Proteins in burn wound fluid from children: negative pressure wound therapy fluid and blister fluid (rows 1–257 of 515)

Fluid was collected from children with thermal burns covering less than 5% of body surface area. Part of it was drawn from the tubing of negative pressure wound therapy devices, which apply continuous suction to the dressed wound. The rest was blister fluid taken during routine de-roofing of burn blisters. Both fluid types are pooled here, so this page describes burn wound fluid in general rather than either source alone.

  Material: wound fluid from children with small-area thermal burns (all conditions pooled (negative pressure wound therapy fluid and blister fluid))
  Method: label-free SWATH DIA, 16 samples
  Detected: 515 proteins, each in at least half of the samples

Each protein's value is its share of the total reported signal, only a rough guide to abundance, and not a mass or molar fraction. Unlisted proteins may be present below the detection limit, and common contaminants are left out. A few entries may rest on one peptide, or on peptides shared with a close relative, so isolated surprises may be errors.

symbol,accession,protein,abundance (ppm)
ALB,P02768,Albumin,600000
HP,P00738,Haptoglobin,59000
APOA1,P02647,Apolipoprotein A-I,28000
A2M,P01023,Alpha-2-macroglobulin,25000
SERPINA1,P01009,Alpha-1-antitrypsin,17000
P0DOX5,P0DOX5,Immunoglobulin gamma-1 heavy chain,14000
TF,P02787,Serotransferrin,12000
FGB,P02675,Fibrinogen beta chain,12000
GC,P02774,Vitamin D-binding protein,9100
A1BG,P04217,Alpha-1B-glycoprotein,8800
IGHA1,P01876,Immunoglobulin heavy constant alpha 1,7400
ORM1,P02763,Alpha-1-acid glycoprotein 1,7300
HPX,P02790,Hemopexin,7300
P0DOX7,P0DOX7,Immunoglobulin kappa light chain,7200
AHSG,P02765,Alpha-2-HS-glycoprotein,5600
IGHG4,P01861,Immunoglobulin heavy constant gamma 4,5500
C3,P01024,Complement C3,5400
VTN,P04004,Vitronectin,5100
IGHG2,P01859,Immunoglobulin heavy constant gamma 2,4200
IGLV1-44,P01699,Immunoglobulin lambda variable 1-44,4200
SERPINC1,P01008,Antithrombin-III,4200
HBA1,P69905,Hemoglobin subunit alpha,4100
IGKV3-11,P04433,Immunoglobulin kappa variable 3-11,3900
P0DOX8,P0DOX8,Immunoglobulin lambda-1 light chain,3700
IGKV3-20,P01619,Immunoglobulin kappa variable 3-20,3400
F2,P00734,Prothrombin,3300
H2BC18,Q5QNW6,Histone H2B type 2-F,3200
CFB,P00751,Complement factor B,3100
IGHM,P01871,Immunoglobulin heavy constant mu,3000
CP,P00450,Ceruloplasmin,3000
AZGP1,P25311,Zinc-alpha-2-glycoprotein,3000
KNG1,P01042,Kininogen-1,3000
IGHV3-15,A0A0B4J1V0,Immunoglobulin heavy variable 3-15,2900
HBB,P68871,Hemoglobin subunit beta,2900
APOM,O95445,Apolipoprotein M,2800
APOC3,P02656,Apolipoprotein C-III,2800
ITIH2,P19823,Inter-alpha-trypsin inhibitor heavy chain H2,2500
ACTG1,P63261,"Actin, cytoplasmic 2",2300
APOA4,P06727,Apolipoprotein A-IV,2200
APOH,P02749,Beta-2-glycoprotein 1,2100
IGKC,P01834,Immunoglobulin kappa constant,2000
IGKV3-15,P01624,Immunoglobulin kappa variable 3-15,1900
AMBP,P02760,Protein AMBP,1800
CFH,P08603,Complement factor H,1700
LRG1,P02750,Leucine-rich alpha-2-glycoprotein,1700
IGLC2,P0DOY2,Immunoglobulin lambda constant 2,1600
SAA4,P35542,Serum amyloid A-4 protein,1600
CD5L,O43866,CD5 antigen-like,1600
IGHV3-9,P01782,Immunoglobulin heavy variable 3-9,1600
IGHG3,P01860,Immunoglobulin heavy constant gamma 3,1500
ORM2,P19652,Alpha-1-acid glycoprotein 2,1400
ITIH1,P19827,Inter-alpha-trypsin inhibitor heavy chain H1,1400
APOA2,P02652,Apolipoprotein A-II,1300
AFM,P43652,Afamin,1200
LUM,P51884,Lumican,1100
H2AC20,Q16777,Histone H2A type 2-C,1000
CLU,P10909,Clusterin,1000
JCHAIN,P01591,Immunoglobulin J chain,990
IGKV3D-20,A0A0C4DH25,Immunoglobulin kappa variable 3D-20,990
CFI,P05156,Complement factor I,970
GALE,Q14376,UDP-glucose 4-epimerase,970
HRG,P04196,Histidine-rich glycoprotein,950
LYZ,P61626,Lysozyme C,930
SERPINA3,P01011,Alpha-1-antichymotrypsin,920
RBP4,P02753,Retinol-binding protein 4,920
PLG,P00747,Plasminogen,920
PGLYRP2,Q96PD5,N-acetylmuramoyl-L-alanine amidase,910
IGLV3-25,P01717,Immunoglobulin lambda variable 3-25,910
IGLV1-40,P01703,Immunoglobulin lambda variable 1-40,890
H4C1,P62805,Histone H4,880
S100A8,P05109,Protein S100-A8,840
C1S,P09871,Complement C1s subcomponent,790
FLNA,P21333,Filamin-A,780
C6,P13671,Complement component C6,770
SERPINF2,P08697,Alpha-2-antiplasmin,760
IGLV3-10,A0A075B6K4,Immunoglobulin lambda variable 3-10,740
PROS1,P07225,Vitamin K-dependent protein S,730
C9,P02748,Complement component C9,720
APOD,P05090,Apolipoprotein D,690
H3C15,Q71DI3,Histone H3.2,680
ITIH4,Q14624,Inter-alpha-trypsin inhibitor heavy chain H4,640
IGHV3-74,A0A0B4J1X5,Immunoglobulin heavy variable 3-74,630
IGLV7-46,A0A075B6I9,Immunoglobulin lambda variable 7-46,630
IGLC3,P0DOY3,Immunoglobulin lambda constant 3,630
PEBP1,P30086,Phosphatidylethanolamine-binding protein 1,610
SERPIND1,P05546,Heparin cofactor 2,610
C8A,P07357,Complement component C8 alpha chain,600
F12,P00748,Coagulation factor XII,600
IGHV5-51,A0A0C4DH38,Immunoglobulin heavy variable 5-51,600
GAPDH,P04406,Glyceraldehyde-3-phosphate dehydrogenase,590
IGHV6-1,A0A0B4J1U7,Immunoglobulin heavy variable 6-1,560
MPO,P05164,Myeloperoxidase,520
IGKV2D-40,P01614,Immunoglobulin kappa variable 2D-40,510
FGG,P02679,Fibrinogen gamma chain,510
NUDT2,P50583,Bis(5'-nucleosyl)-tetraphosphatase [asymmetrical],490
APOC1,P02654,Apolipoprotein C-I,490
IGKV4-1,P06312,Immunoglobulin kappa variable 4-1,480
S100A9,P06702,Protein S100-A9,480
IGLV8-61,A0A075B6I0,Immunoglobulin lambda variable 8-61,470
IGLL1,P15814,Immunoglobulin lambda-like polypeptide 1,460
APOE,P02649,Apolipoprotein E,460
LTF,P02788,Lactotransferrin,450
C1QC,P02747,Complement C1q subcomponent subunit C,420
KLKB1,P03952,Plasma kallikrein,410
C2,P06681,Complement C2,410
FN1,P02751,Fibronectin,400
APOB,P04114,Apolipoprotein B-100,400
SERPINF1,P36955,Pigment epithelium-derived factor,370
CPN1,P15169,Carboxypeptidase N catalytic chain,370
IGLV3-21,P80748,Immunoglobulin lambda variable 3-21,360
IGLV1-47,P01700,Immunoglobulin lambda variable 1-47,350
APCS,P02743,Serum amyloid P-component,350
FBLN1,P23142,Fibulin-1,350
SERPING1,P05155,Plasma protease C1 inhibitor,340
PRTN3,P24158,Myeloblastin,340
IGLV2-8,P01709,Immunoglobulin lambda variable 2-8,330
H2BC14,Q99879,Histone H2B type 1-M,330
TKT,P29401,Transketolase,320
PON1,P27169,Serum paraoxonase/arylesterase 1,320
P0DOX3,P0DOX3,Immunoglobulin delta heavy chain,320
C8G,P07360,Complement component C8 gamma chain,310
IGKV2-30,P06310,Immunoglobulin kappa variable 2-30,300
VIM,P08670,Vimentin,300
CPB2,Q96IY4,Carboxypeptidase B2,290
FGA,P02671,Fibrinogen alpha chain,290
ITIH3,Q06033,Inter-alpha-trypsin inhibitor heavy chain H3,290
APOL1,O14791,Apolipoprotein L1,280
MSN,P26038,Moesin,280
AGT,P01019,Angiotensinogen,280
IGLV1-51,P01701,Immunoglobulin lambda variable 1-51,280
C5,P01031,Complement C5,280
EEF2,P13639,Elongation factor 2,270
MST1,P26927,Hepatocyte growth factor-like protein,270
ENO1,P06733,Alpha-enolase,260
IGKV1-17,P01599,Immunoglobulin kappa variable 1-17,260
HBD,P02042,Hemoglobin subunit delta,260
MMP1,P03956,Interstitial collagenase,250
ACTB,P60709,"Actin, cytoplasmic 1",250
C8B,P07358,Complement component C8 beta chain,250
AHNAK,Q09666,Neuroblast differentiation-associated protein AHNAK,250
C4BPA,P04003,C4b-binding protein alpha chain,250
CSTB,P04080,Cystatin-B,240
CPN2,P22792,Carboxypeptidase N subunit 2,240
HPR,P00739,Haptoglobin-related protein,240
IGFBP3,P17936,Insulin-like growth factor-binding protein 3,240
DSP,P15924,Desmoplakin,240
IGLV10-54,A0A075B6I4,Immunoglobulin lambda variable 10-54,230
AZU1,P20160,Azurocidin,220
C1R,P00736,Complement C1r subcomponent,220
LCN2,P80188,Neutrophil gelatinase-associated lipocalin,220
IGHV1-18,A0A0C4DH31,Immunoglobulin heavy variable 1-18,220
P0DOX2,P0DOX2,Immunoglobulin alpha-2 heavy chain,220
SELL,P14151,L-selectin,220
LDHA,P00338,L-lactate dehydrogenase A chain,210
TPI1,P60174,Triosephosphate isomerase,210
PPIA,P62937,Peptidyl-prolyl cis-trans isomerase A,210
LCP1,P13796,Plastin-2,200
IGHV3-30-5,P0DP03,Immunoglobulin heavy variable 3-30-5,200
SAA1,P0DJI8,Serum amyloid A-1 protein,200
COL3A1,P02461,Collagen alpha-1(III) chain,200
F10,P00742,Coagulation factor X,200
GSN,P06396,Gelsolin,190
PGK1,P00558,Phosphoglycerate kinase 1,190
MUC19,Q7Z5P9,Mucin-19,180
MMP9,P14780,Matrix metalloproteinase-9,180
H1-4,P10412,Histone H1.4,180
IGFALS,P35858,Insulin-like growth factor-binding protein complex acid labile subunit,180
IGKV2-29,A2NJV5,Immunoglobulin kappa variable 2-29,180
CD44,P16070,CD44 antigen,180
SERPINA6,P08185,Corticosteroid-binding globulin,180
IGLV2-11,P01706,Immunoglobulin lambda variable 2-11,180
SERPINA7,P05543,Thyroxine-binding globulin,170
ECM1,Q16610,Extracellular matrix protein 1,170
LMNA,P02545,Prelamin-A/C,170
IGLV3-9,A0A075B6K5,Immunoglobulin lambda variable 3-9,170
CRP,P02741,C-reactive protein,170
SFN,P31947,14-3-3 protein sigma,170
H2AJ,Q9BTM1,Histone H2A.J,160
IGHV4-34,P06331,Immunoglobulin heavy variable 4-34,160
PRDX1,Q06830,Peroxiredoxin-1,160
IGLV2-14,P01704,Immunoglobulin lambda variable 2-14,160
PKM,P14618,Pyruvate kinase PKM,160
LGALS7,P47929,Galectin-7,160
PRDX2,P32119,Peroxiredoxin-2,160
SIK2,Q9H0K1,Serine/threonine-protein kinase SIK2,160
F11,P03951,Coagulation factor XI,150
HSPA5,P11021,Endoplasmic reticulum chaperone BiP,150
TGFBI,Q15582,Transforming growth factor-beta-induced protein ig-h3,150
ALDOA,P04075,Fructose-bisphosphate aldolase A,150
IGKV3D-15,A0A087WSY6,Immunoglobulin kappa variable 3D-15,140
IGKV1-33,P01594,Immunoglobulin kappa variable 1-33,140
TAGLN2,P37802,Transgelin-2,140
IGLV3-27,P01718,Immunoglobulin lambda variable 3-27,130
HSPA1B,P0DMV9,Heat shock 70 kDa protein 1B,130
CAT,P04040,Catalase,130
C7,P10643,Complement component C7,130
C1QB,P02746,Complement C1q subcomponent subunit B,130
LAMC2,Q13753,Laminin subunit gamma-2,130
HABP2,Q14520,Factor VII-activating protease,130
LGALS3,P17931,Galectin-3,130
IGHV1-2,P23083,Immunoglobulin heavy variable 1-2,120
FCGR3A,P08637,Low affinity immunoglobulin gamma Fc region receptor III-A,120
EEF1A1P5,Q5VTE0,Putative elongation factor 1-alpha-like 3,120
YWHAZ,P63104,14-3-3 protein zeta/delta,120
CFD,P00746,Complement factor D,120
FCN3,O75636,Ficolin-3,110
POSTN,Q15063,Periostin,110
CDH5,P33151,Cadherin-5,110
COL1A1,P02452,Collagen alpha-1(I) chain,110
LPA,P08519,Apolipoprotein(a),110
C4A,P0C0L4,Complement C4-A,110
CFHR2,P36980,Complement factor H-related protein 2,110
IGLV3-19,P01714,Immunoglobulin lambda variable 3-19,100
CLEC3B,P05452,Tetranectin,100
COMP,P49747,Cartilage oligomeric matrix protein,100
SERPINA4,P29622,Kallistatin,100
IGHV3-43,A0A0B4J1X8,Immunoglobulin heavy variable 3-43,100
CRTAC1,Q9NQ79,Cartilage acidic protein 1,100
H1-2,P16403,Histone H1.2,95
C1RL,Q9NZP8,Complement C1r subcomponent-like protein,94
ABCF1,Q8NE71,ATP-binding cassette sub-family F member 1,94
DEFA3,P59666,Neutrophil defensin 3,93
MMP3,P08254,Stromelysin-1,92
ACTN4,O43707,Alpha-actinin-4,91
NAMPT,P43490,Nicotinamide phosphoribosyltransferase,90
LGALS3BP,Q08380,Galectin-3-binding protein,89
PGAM1,P18669,Phosphoglycerate mutase 1,89
IGHV1-69,P01742,Immunoglobulin heavy variable 1-69,88
VWF,P04275,von Willebrand factor,88
KLK6,Q92876,Kallikrein-6,87
TTR,P02766,Transthyretin,86
GSTP1,P09211,Glutathione S-transferase P,86
SHROOM3,Q8TF72,Protein Shroom3,85
ATRN,O75882,Attractin,85
LBP,P18428,Lipopolysaccharide-binding protein,84
HSP90AA1,P07900,Heat shock protein HSP 90-alpha,84
IGHV3-49,A0A0A0MS15,Immunoglobulin heavy variable 3-49,83
HSPB1,P04792,Heat shock protein beta-1,82
FTL,P02792,Ferritin light chain,80
PZP,P20742,Pregnancy zone protein,79
VCAM1,P19320,Vascular cell adhesion protein 1,78
CTSD,P07339,Cathepsin D,78
NCL,P19338,Nucleolin,77
IGLV2-23,P01705,Immunoglobulin lambda variable 2-23,77
P4HB,P07237,Protein disulfide-isomerase,77
C1QA,P02745,Complement C1q subcomponent subunit A,76
SERPINB1,P30740,Leukocyte elastase inhibitor,75
PSAP,P07602,Prosaposin,75
PLEC,Q15149,Plectin,74
CST3,P01034,Cystatin-C,74
CTSG,P08311,Cathepsin G,73
CLTB,P09497,Clathrin light chain B,73
BCHE,P06276,Cholinesterase,72
IGHV2-26,A0A0B4J1V2,Immunoglobulin heavy variable 2-26,72
CA1,P00915,Carbonic anhydrase 1,71
SELENOP,P49908,Selenoprotein P,69
CD14,P08571,Monocyte differentiation antigen CD14,69

Circulating plasma proteins dominate the top of the list: albumin, haptoglobin, apolipoproteins, alpha-2-macroglobulin, immunoglobulins, complement and coagulation factors. This fits burn exudate forming largely from plasma that leaks through injured vessels. Haemoglobin subunits point to some blood in the fluid, and tissue-derived proteins such as collagen I, vinculin and TIMP1 rank much lower.